**Bacillus subtilis hisC Histidinol-phosphate aminotransferase**

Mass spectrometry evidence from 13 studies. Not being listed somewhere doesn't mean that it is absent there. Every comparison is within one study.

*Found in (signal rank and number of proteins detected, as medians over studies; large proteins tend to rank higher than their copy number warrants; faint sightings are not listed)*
* pellicle biofilm	#250 of 2500 (1 study)
* cultured cells	#520 of 1600 (9 studies, middle half 500 to 660)
* spores and germinating cells	#760 of 1500 (1 study)
* spores	#990 of 1800 (1 study)

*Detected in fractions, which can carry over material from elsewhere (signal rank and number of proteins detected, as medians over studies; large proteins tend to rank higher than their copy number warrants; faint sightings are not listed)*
* cultured cells, cytosol	#190 of 1100 (1 study)

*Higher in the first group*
* 3% ethanol (60 min) vs untreated, in Bacillus subtilis PY79 wild-type cells: 1.8× (n=3)
* rsbRA and rsbS stop codons with other stressosome component deletions vs wild type, untreated, in Bacillus subtilis PY79 cells with stop codons in rsbRA and rsbS and deletion of other stressosome components vs Bacillus subtilis PY79 wild-type cells: 1.8× (n=3)
* transition phase vs late exponential phase, ymcA deletion, in Bacillus subtilis 168 cells grown in LB: 2.1× (n=4)

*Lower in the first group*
* 32 h vs 8 h of biofilm growth, in pellicle biofilm of Bacillus subtilis NCIB 3610: 1.7× (n=3)